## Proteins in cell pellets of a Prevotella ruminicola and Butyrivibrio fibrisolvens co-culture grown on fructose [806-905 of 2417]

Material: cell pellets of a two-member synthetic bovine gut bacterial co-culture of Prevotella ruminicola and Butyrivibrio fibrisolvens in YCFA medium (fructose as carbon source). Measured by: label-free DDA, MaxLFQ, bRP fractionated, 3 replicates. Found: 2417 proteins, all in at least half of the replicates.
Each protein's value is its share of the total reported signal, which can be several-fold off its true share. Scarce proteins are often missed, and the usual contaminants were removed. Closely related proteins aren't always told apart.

{"rank": 806, "id": "SHI21789.1", "protein": "GDSL-like Lipase/Acylhydrolase family protein", "matched species": "Butyrivibrio fibrisolvens", "amount (ppm)": 180, "detected in": "3/3"}
{"rank": 807, "id": "SHH02200.1", "protein": "hypothetical protein SAMN02745229_00017", "matched species": "Butyrivibrio fibrisolvens", "amount (ppm)": 180, "detected in": "3/3"}
{"rank": 808, "id": "SHH02590.1", "protein": "SPFH domain / Band 7 family protein", "matched species": "Butyrivibrio fibrisolvens", "amount (ppm)": 180, "detected in": "3/3"}
{"rank": 809, "id": "SHI58893.1", "protein": "hypothetical protein SAMN02745229_03319", "matched species": "Butyrivibrio fibrisolvens", "amount (ppm)": 180, "detected in": "3/3"}
{"rank": 810, "id": "SHI31071.1", "protein": "dTDP-4-amino-4,6-dideoxygalactose transaminase", "matched species": "Butyrivibrio fibrisolvens", "amount (ppm)": 180, "detected in": "3/3"}
{"rank": 811, "id": "WP_013063423.1", "protein": "glycoside hydrolase family 97 protein", "matched species": "Prevotella ruminicola", "amount (ppm)": 180, "detected in": "3/3"}
{"rank": 812, "id": "WP_013063906.1", "protein": "beta-glucosidase", "matched species": "Prevotella ruminicola", "amount (ppm)": 180, "detected in": "3/3"}
{"rank": 813, "id": "SHI47346.1", "protein": "carbamoyl-phosphate synthase small subunit", "matched species": "Butyrivibrio fibrisolvens", "amount (ppm)": 180, "detected in": "3/3"}
{"rank": 814, "id": "SHI38896.1", "protein": "thymidylate synthase", "matched species": "Butyrivibrio fibrisolvens", "amount (ppm)": 180, "detected in": "3/3"}
{"rank": 815, "id": "WP_013065205.1", "protein": "NADPH-dependent 7-cyano-7-deazaguanine reductase QueF", "matched species": "Prevotella ruminicola", "amount (ppm)": 180, "detected in": "3/3"}
{"rank": 816, "id": "SHH58004.1", "protein": "L-serine dehydratase", "matched species": "Butyrivibrio fibrisolvens", "amount (ppm)": 180, "detected in": "3/3"}
{"rank": 817, "id": "SHJ05383.1", "protein": "SCP-2 sterol transfer family protein", "matched species": "Butyrivibrio fibrisolvens", "amount (ppm)": 180, "detected in": "3/3"}
{"rank": 818, "id": "WP_013063513.1", "protein": "30S ribosomal protein S15", "matched species": "", "amount (ppm)": 180, "detected in": "3/3"}
{"rank": 819, "id": "SHI15155.1", "protein": "DNA ligase (NAD+)", "matched species": "Butyrivibrio fibrisolvens", "amount (ppm)": 180, "detected in": "3/3"}
{"rank": 820, "id": "WP_033150862.1", "protein": "bifunctional 4-hydroxy-2-oxoglutarate aldolase/2-dehydro-3-deoxy-phosphogluconate aldolase", "matched species": "", "amount (ppm)": 180, "detected in": "3/3"}
{"rank": 821, "id": "SHI25337.1", "protein": "2-C-methyl-D-erythritol 2,4-cyclodiphosphate synthase", "matched species": "Butyrivibrio fibrisolvens", "amount (ppm)": 180, "detected in": "3/3"}
{"rank": 822, "id": "SHI39633.1", "protein": "methylenetetrahydrofolate dehydrogenase (NADP+) / methenyltetrahydrofolate cyclohydrolase", "matched species": "Butyrivibrio fibrisolvens", "amount (ppm)": 180, "detected in": "3/3"}
{"rank": 823, "id": "SHI28472.1", "protein": "Glycerophosphoryl diester phosphodiesterase", "matched species": "Butyrivibrio fibrisolvens", "amount (ppm)": 170, "detected in": "3/3"}
{"rank": 824, "id": "SHI15275.1", "protein": "hypothetical protein SAMN02745229_01689", "matched species": "Butyrivibrio fibrisolvens", "amount (ppm)": 170, "detected in": "3/3"}
{"rank": 825, "id": "WP_013064519.1", "protein": "preprotein translocase subunit SecA", "matched species": "", "amount (ppm)": 170, "detected in": "3/3"}
{"rank": 826, "id": "SHI25345.1", "protein": "cysteinyl-tRNA synthetase", "matched species": "Butyrivibrio fibrisolvens", "amount (ppm)": 170, "detected in": "3/3"}
{"rank": 827, "id": "SHI70567.1", "protein": "putative N6-adenine-specific DNA methylase", "matched species": "Butyrivibrio fibrisolvens", "amount (ppm)": 170, "detected in": "3/3"}
{"rank": 828, "id": "WP_013065532.1", "protein": "signal recognition particle protein", "matched species": "", "amount (ppm)": 170, "detected in": "3/3"}
{"rank": 829, "id": "WP_013064579.1", "protein": "TolC family protein", "matched species": "Prevotella ruminicola", "amount (ppm)": 170, "detected in": "3/3"}
{"rank": 830, "id": "WP_074683928.1", "protein": "TonB-dependent receptor", "matched species": "Prevotella ruminicola", "amount (ppm)": 170, "detected in": "3/3"}
{"rank": 831, "id": "WP_013064261.1", "protein": "GNAT family N-acetyltransferase", "matched species": "", "amount (ppm)": 170, "detected in": "3/3"}
{"rank": 832, "id": "WP_013064305.1", "protein": "RagB/SusD family nutrient uptake outer membrane protein", "matched species": "Prevotella ruminicola", "amount (ppm)": 170, "detected in": "3/3"}
{"rank": 833, "id": "SHI28357.1", "protein": "Ig-like domain (group 2)", "matched species": "Butyrivibrio fibrisolvens", "amount (ppm)": 170, "detected in": "3/3"}
{"rank": 834, "id": "WP_013063841.1", "protein": "F0F1 ATP synthase subunit alpha", "matched species": "", "amount (ppm)": 170, "detected in": "3/3"}
{"rank": 835, "id": "WP_013063528.1", "protein": "aminoacyl-histidine dipeptidase", "matched species": "Prevotella ruminicola", "amount (ppm)": 170, "detected in": "3/3"}
{"rank": 836, "id": "WP_013063017.1", "protein": "DUF4465 domain-containing protein", "matched species": "Prevotella ruminicola", "amount (ppm)": 170, "detected in": "3/3"}
{"rank": 837, "id": "SHJ10832.1", "protein": "probable phosphoglycerate mutase", "matched species": "Butyrivibrio fibrisolvens", "amount (ppm)": 170, "detected in": "3/3"}
{"rank": 838, "id": "SHI94887.1", "protein": "hypothetical protein SAMN02745229_03880", "matched species": "Butyrivibrio fibrisolvens", "amount (ppm)": 170, "detected in": "3/3"}
{"rank": 839, "id": "SHI31646.1", "protein": "UDP-4-amino-4,6-dideoxy-N-acetyl-beta-L-altrosamine transaminase", "matched species": "Butyrivibrio fibrisolvens", "amount (ppm)": 170, "detected in": "3/3"}
{"rank": 840, "id": "SHI23145.1", "protein": "16S rRNA (guanine966-N2)-methyltransferase", "matched species": "Butyrivibrio fibrisolvens", "amount (ppm)": 170, "detected in": "3/3"}
{"rank": 841, "id": "SHI28408.1", "protein": "Glycosyltransferase involved in cell wall bisynthesis", "matched species": "Butyrivibrio fibrisolvens", "amount (ppm)": 170, "detected in": "3/3"}
{"rank": 842, "id": "SHI25865.1", "protein": "histidine triad (HIT) family protein", "matched species": "Butyrivibrio fibrisolvens", "amount (ppm)": 170, "detected in": "3/3"}
{"rank": 843, "id": "SHI93694.1", "protein": "hypothetical protein SAMN02745229_03863", "matched species": "Butyrivibrio fibrisolvens", "amount (ppm)": 170, "detected in": "3/3"}
{"rank": 844, "id": "SHI98309.1", "protein": "ATP-dependent Clp protease ATP-binding subunit ClpX", "matched species": "Butyrivibrio fibrisolvens", "amount (ppm)": 170, "detected in": "3/3"}
{"rank": 845, "id": "SHH82445.1", "protein": "diaminopimelate decarboxylase", "matched species": "Butyrivibrio fibrisolvens", "amount (ppm)": 170, "detected in": "3/3"}
{"rank": 846, "id": "SHI42133.1", "protein": "oligopeptide transport system substrate-binding protein", "matched species": "Butyrivibrio fibrisolvens", "amount (ppm)": 170, "detected in": "3/3"}
{"rank": 847, "id": "SHI45658.1", "protein": "TIGR01440 family protein", "matched species": "Butyrivibrio fibrisolvens", "amount (ppm)": 170, "detected in": "3/3"}
{"rank": 848, "id": "WP_013064779.1", "protein": "pyridoxal 5'-phosphate synthase glutaminase subunit PdxT", "matched species": "Prevotella ruminicola", "amount (ppm)": 170, "detected in": "3/3"}
{"rank": 849, "id": "SHH12726.1", "protein": "oligopeptide transport system ATP-binding protein", "matched species": "Butyrivibrio fibrisolvens", "amount (ppm)": 170, "detected in": "3/3"}
{"rank": 850, "id": "SHI03775.1", "protein": "carbamoyl-phosphate synthase large subunit", "matched species": "Butyrivibrio fibrisolvens", "amount (ppm)": 170, "detected in": "3/3"}
{"rank": 851, "id": "SHI90496.1", "protein": "DNA-binding response regulator, OmpR family, contains REC and winged-helix (wHTH) domain", "matched species": "Butyrivibrio fibrisolvens", "amount (ppm)": 170, "detected in": "3/3"}
{"rank": 852, "id": "SHH47599.1", "protein": "phosphate:acyl-[acyl carrier protein] acyltransferase", "matched species": "Butyrivibrio fibrisolvens", "amount (ppm)": 170, "detected in": "3/3"}
{"rank": 853, "id": "SHI04606.1", "protein": "adapter protein MecA 1/2", "matched species": "Butyrivibrio fibrisolvens", "amount (ppm)": 170, "detected in": "3/3"}
{"rank": 854, "id": "SHH47765.1", "protein": "fused signal recognition particle receptor", "matched species": "Butyrivibrio fibrisolvens", "amount (ppm)": 170, "detected in": "3/3"}
{"rank": 855, "id": "WP_033150869.1", "protein": "glutamine-hydrolyzing carbamoyl-phosphate synthase small subunit", "matched species": "", "amount (ppm)": 170, "detected in": "3/3"}
{"rank": 856, "id": "SHI24413.1", "protein": "3-phosphoshikimate 1-carboxyvinyltransferase", "matched species": "Butyrivibrio fibrisolvens", "amount (ppm)": 170, "detected in": "3/3"}
{"rank": 857, "id": "SHI38116.1", "protein": "mannose-6-phosphate isomerase, type 1", "matched species": "Butyrivibrio fibrisolvens", "amount (ppm)": 170, "detected in": "2/3"}
{"rank": 858, "id": "SHI88619.1", "protein": "UDP-N-acetylglucosamine 2-epimerase (non-hydrolysing)", "matched species": "Butyrivibrio fibrisolvens", "amount (ppm)": 170, "detected in": "3/3"}
{"rank": 859, "id": "WP_041385515.1", "protein": "signal peptide peptidase SppA", "matched species": "Prevotella ruminicola", "amount (ppm)": 170, "detected in": "3/3"}
{"rank": 860, "id": "SHH48013.1", "protein": "signal recognition particle subunit FFH/SRP54 (srp54)", "matched species": "Butyrivibrio fibrisolvens", "amount (ppm)": 170, "detected in": "3/3"}
{"rank": 861, "id": "WP_041385948.1", "protein": "DUF4981 domain-containing protein", "matched species": "Prevotella ruminicola", "amount (ppm)": 170, "detected in": "3/3"}
{"rank": 862, "id": "WP_049769049.1", "protein": "transcription antitermination factor NusB", "matched species": "Prevotella ruminicola", "amount (ppm)": 170, "detected in": "3/3"}
{"rank": 863, "id": "SHH82864.1", "protein": "DNA-directed RNA polymerase, subunit RPC12/RpoP, contains C4-type Zn-finger", "matched species": "Butyrivibrio fibrisolvens", "amount (ppm)": 170, "detected in": "3/3"}
{"rank": 864, "id": "WP_013065273.1", "protein": "phosphoribosylformylglycinamidine synthase", "matched species": "Prevotella ruminicola", "amount (ppm)": 170, "detected in": "3/3"}
{"rank": 865, "id": "SHI22836.1", "protein": "3-isopropylmalate/(R)-2-methylmalate dehydratase large subunit", "matched species": "Butyrivibrio fibrisolvens", "amount (ppm)": 160, "detected in": "3/3"}
{"rank": 866, "id": "WP_013065162.1", "protein": "methyltransferase", "matched species": "Prevotella ruminicola", "amount (ppm)": 160, "detected in": "3/3"}
{"rank": 867, "id": "SHH41302.1", "protein": "hypothetical protein SAMN02745229_00379", "matched species": "Butyrivibrio fibrisolvens", "amount (ppm)": 160, "detected in": "3/3"}
{"rank": 868, "id": "WP_013065389.1", "protein": "hypothetical protein", "matched species": "Prevotella ruminicola", "amount (ppm)": 160, "detected in": "3/3"}
{"rank": 869, "id": "SHH02117.1", "protein": "hypothetical protein SAMN02745229_00015", "matched species": "Butyrivibrio fibrisolvens", "amount (ppm)": 160, "detected in": "3/3"}
{"rank": 870, "id": "WP_013063867.1", "protein": "AMP-binding protein", "matched species": "Prevotella ruminicola", "amount (ppm)": 160, "detected in": "3/3"}
{"rank": 871, "id": "SHI31335.1", "protein": "Glycosyltransferase involved in cell wall bisynthesis", "matched species": "Butyrivibrio fibrisolvens", "amount (ppm)": 160, "detected in": "3/3"}
{"rank": 872, "id": "WP_013064703.1", "protein": "hypothetical protein", "matched species": "Prevotella ruminicola", "amount (ppm)": 160, "detected in": "3/3"}
{"rank": 873, "id": "SHI24501.1", "protein": "phenylalanyl-tRNA synthetase beta subunit", "matched species": "Butyrivibrio fibrisolvens", "amount (ppm)": 160, "detected in": "3/3"}
{"rank": 874, "id": "SHI13905.1", "protein": "arabinoxylan arabinofuranohydrolase", "matched species": "Butyrivibrio fibrisolvens", "amount (ppm)": 160, "detected in": "3/3"}
{"rank": 875, "id": "WP_013064878.1", "protein": "TerD family protein", "matched species": "Prevotella ruminicola", "amount (ppm)": 160, "detected in": "3/3"}
{"rank": 876, "id": "WP_013064727.1", "protein": "L-arabinose isomerase", "matched species": "Prevotella ruminicola", "amount (ppm)": 160, "detected in": "3/3"}
{"rank": 877, "id": "SHI28531.1", "protein": "anti-sigma-28 factor, FlgM family", "matched species": "Butyrivibrio fibrisolvens", "amount (ppm)": 160, "detected in": "3/3"}
{"rank": 878, "id": "SHH42980.1", "protein": "Nicotinamidase-related amidase", "matched species": "Butyrivibrio fibrisolvens", "amount (ppm)": 160, "detected in": "3/3"}
{"rank": 879, "id": "SHI84443.1", "protein": "cytidylate kinase", "matched species": "Butyrivibrio fibrisolvens", "amount (ppm)": 160, "detected in": "3/3"}
{"rank": 880, "id": "SHI03517.1", "protein": "hypothetical protein SAMN02745229_01335", "matched species": "Butyrivibrio fibrisolvens", "amount (ppm)": 160, "detected in": "3/3"}
{"rank": 881, "id": "SHH47805.1", "protein": "threonine dehydratase", "matched species": "Butyrivibrio fibrisolvens", "amount (ppm)": 160, "detected in": "3/3"}
{"rank": 882, "id": "SHI20481.1", "protein": "excinuclease ABC subunit A", "matched species": "Butyrivibrio fibrisolvens", "amount (ppm)": 160, "detected in": "3/3"}
{"rank": 883, "id": "SHI20028.1", "protein": "branched-chain amino acid transport system ATP-binding protein", "matched species": "Butyrivibrio fibrisolvens", "amount (ppm)": 160, "detected in": "3/3"}
{"rank": 884, "id": "WP_013064202.1", "protein": "molecular chaperone HtpG", "matched species": "", "amount (ppm)": 160, "detected in": "3/3"}
{"rank": 885, "id": "WP_013064612.1", "protein": "TonB-dependent receptor", "matched species": "Prevotella ruminicola", "amount (ppm)": 160, "detected in": "3/3"}
{"rank": 886, "id": "SHI15795.1", "protein": "glucokinase", "matched species": "Butyrivibrio fibrisolvens", "amount (ppm)": 160, "detected in": "3/3"}
{"rank": 887, "id": "WP_013065531.1", "protein": "MoxR family ATPase", "matched species": "", "amount (ppm)": 160, "detected in": "3/3"}
{"rank": 888, "id": "WP_013064756.1", "protein": "hypothetical protein", "matched species": "", "amount (ppm)": 160, "detected in": "3/3"}
{"rank": 889, "id": "WP_148214881.1", "protein": "family 78 glycoside hydrolase catalytic domain", "matched species": "Prevotella ruminicola", "amount (ppm)": 160, "detected in": "3/3"}
{"rank": 890, "id": "WP_013063161.1", "protein": "tRNA (guanosine(37)-N1)-methyltransferase TrmD", "matched species": "", "amount (ppm)": 160, "detected in": "3/3"}
{"rank": 891, "id": "SHH85202.1", "protein": "fructokinase", "matched species": "Butyrivibrio fibrisolvens", "amount (ppm)": 160, "detected in": "3/3"}
{"rank": 892, "id": "WP_013063504.1", "protein": "preprotein translocase subunit SecY", "matched species": "", "amount (ppm)": 160, "detected in": "3/3"}
{"rank": 893, "id": "WP_013064279.1", "protein": "methionine adenosyltransferase", "matched species": "", "amount (ppm)": 160, "detected in": "3/3"}
{"rank": 894, "id": "SHI45374.1", "protein": "hypothetical protein SAMN02745229_03103", "matched species": "Butyrivibrio fibrisolvens", "amount (ppm)": 160, "detected in": "3/3"}
{"rank": 895, "id": "SHH94060.1", "protein": "hypothetical protein SAMN02745229_01248", "matched species": "Butyrivibrio fibrisolvens", "amount (ppm)": 160, "detected in": "3/3"}
{"rank": 896, "id": "SHI92452.1", "protein": "hypothetical protein SAMN02745229_03847", "matched species": "Butyrivibrio fibrisolvens", "amount (ppm)": 160, "detected in": "3/3"}
{"rank": 897, "id": "WP_013064057.1", "protein": "4Fe-4S binding protein", "matched species": "Prevotella ruminicola", "amount (ppm)": 160, "detected in": "3/3"}
{"rank": 898, "id": "SHI26138.1", "protein": "uncharacterized protein TIGR03905", "matched species": "Butyrivibrio fibrisolvens", "amount (ppm)": 160, "detected in": "3/3"}
{"rank": 899, "id": "WP_013064631.1", "protein": "DNA gyrase subunit A", "matched species": "Prevotella ruminicola", "amount (ppm)": 160, "detected in": "3/3"}
{"rank": 900, "id": "SHI25970.1", "protein": "16S rRNA (adenine1518-N6/adenine1519-N6)-dimethyltransferase", "matched species": "Butyrivibrio fibrisolvens", "amount (ppm)": 160, "detected in": "3/3"}
{"rank": 901, "id": "WP_013063623.1", "protein": "acyl-ACP--UDP-N-acetylglucosamine O-acyltransferase", "matched species": "", "amount (ppm)": 160, "detected in": "3/3"}
{"rank": 902, "id": "WP_013064421.1", "protein": "hypothetical protein", "matched species": "", "amount (ppm)": 160, "detected in": "3/3"}
{"rank": 903, "id": "SHI20535.1", "protein": "carbohydrate diacid regulator", "matched species": "Butyrivibrio fibrisolvens", "amount (ppm)": 160, "detected in": "3/3"}
{"rank": 904, "id": "WP_013065478.1", "protein": "saccharopine dehydrogenase family protein", "matched species": "", "amount (ppm)": 160, "detected in": "3/3"}
{"rank": 905, "id": "SHI73211.1", "protein": "2-C-methyl-D-erythritol 4-phosphate cytidylyltransferase", "matched species": "Butyrivibrio fibrisolvens", "amount (ppm)": 160, "detected in": "3/3"}